## Nr1d2 Nuclear receptor subfamily 1 group D member 2 in Mus musculus

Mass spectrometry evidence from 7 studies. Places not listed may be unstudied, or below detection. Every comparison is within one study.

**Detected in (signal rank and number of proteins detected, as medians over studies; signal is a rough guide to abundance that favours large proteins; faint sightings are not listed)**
- reticulocytes	no. 1200 of 1900 (1 study)
- frontal cortex	no. 3000 of 4200 (1 study)
- kidney glomerulus	no. 5100 of 8800 (1 study)
- brain	no. 5800 of 9400 (1 study)

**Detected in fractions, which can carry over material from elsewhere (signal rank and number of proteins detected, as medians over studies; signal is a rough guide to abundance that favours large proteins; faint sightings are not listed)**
- brain microvessels, microvascular fragments	no. 2700 of 9100 (1 study)

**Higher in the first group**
- day 3 vs day 0 of reprogramming, CYLD-deficient — mouse embryonic fibroblasts and early iPSC colonies during reprogramming with Yamanaka factors — 1.7x (n=3)

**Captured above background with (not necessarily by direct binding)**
- PROX1 pull-down vs control IgG — anti-PROX1 and control IgG chromatin pull-downs from crosslinked nuclear extracts of liver of adult C57BL/6N mice — quantified only in PROX1 (n=4)